Leaf proteome of Arabidopsis thaliana with NAA15 knockdown versus wild type

NAA15 anchors N-terminal acetyltransferase A (NatA) to the ribosome and partners its catalytic subunit NAA10, so that nascent proteins are acetylated at their N-termini. Leaves of Arabidopsis plants expressing an artificial microRNA against NAA15 were compared with wild-type leaves by label-free proteomics.

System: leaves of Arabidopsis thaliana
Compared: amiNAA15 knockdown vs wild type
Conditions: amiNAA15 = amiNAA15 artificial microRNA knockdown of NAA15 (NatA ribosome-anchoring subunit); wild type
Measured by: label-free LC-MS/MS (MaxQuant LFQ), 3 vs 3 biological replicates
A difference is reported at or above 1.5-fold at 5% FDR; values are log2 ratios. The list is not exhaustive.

Of 1182 proteins compared, 6 were higher and 11 lower in “amiNAA15” than in “wild type”.

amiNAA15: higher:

| Gene | Description | Log2 fold change |
| --- | --- | --- |
| JAL23 | Jacalin-related lectin 23 | +1.4 |
| HACL | 2-hydroxyacyl-CoA lyase | +0.7 |
| ARGAH2 | Arginase 2, chloroplastic/mitochondrial | +0.7 |
| ARALYDRAFT_488161 | Uncharacterized protein | +0.7 |
| SEH | soluble epoxide hydrolase | +0.6 |
| At3g16530 | Lectin-like protein At3g16530 | +0.6 |

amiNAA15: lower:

| Symbol | Protein | Log2 fold change |
| --- | --- | --- |
| KIN2 | Stress-induced protein KIN2 | -1.4 |
| CYS1 | Cysteine proteinase inhibitor 1 | -1.1 |
| COR47 | Dehydrin COR47 | -1.1 |
| RD29A | Low-temperature-induced 78 kDa protein | -1.1 |
| At3g24170 | Glutathione reductase, cytosolic | -0.9 |
| SBP1 | Selenium-binding protein 1 | -0.9 |
| CYS6 | Cysteine proteinase inhibitor 6 | -0.8 |
| PORB | Protochlorophyllide reductase B, chloroplastic | -0.8 |
| At3g28300/At3g28290 | UPF0496 protein At3g28300 | -0.7 |
| PTAC16 | Protein PLASTID TRANSCRIPTIONALLY ACTIVE 16, chloroplastic | -0.6 |
| ERD10 | Dehydrin ERD10 | -0.6 |

NAA15 was detected in wild-type leaves but not in the knockdown leaves. Most of the proteins that fall are cold- and dehydration-responsive proteins (KIN2, COR47, RD29A, ERD10) or cysteine proteinase inhibitors (CYS1, CYS6). Jacalin-related lectin 23 shows the largest rise.